# Uncharacterized protein (NCAM1) in Cavia porcellus

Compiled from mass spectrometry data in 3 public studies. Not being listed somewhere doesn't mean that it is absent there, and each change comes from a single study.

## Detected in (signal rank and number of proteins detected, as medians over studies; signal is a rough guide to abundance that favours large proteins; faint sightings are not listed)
  retina — no. 53 of 6600 (1 study)
  choroid — no. 810 of 6700 (1 study)
  sclera — no. 820 of 6100 (1 study)
  cochlea — no. 600 of 1300 (1 study)

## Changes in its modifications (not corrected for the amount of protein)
  S1052 phosphorylation (XP_023421994.1): aortic constriction plus isoproterenol heart failure vs sham control — left ventricle free wall of guinea pig hearts — 1.4× lower (n=4)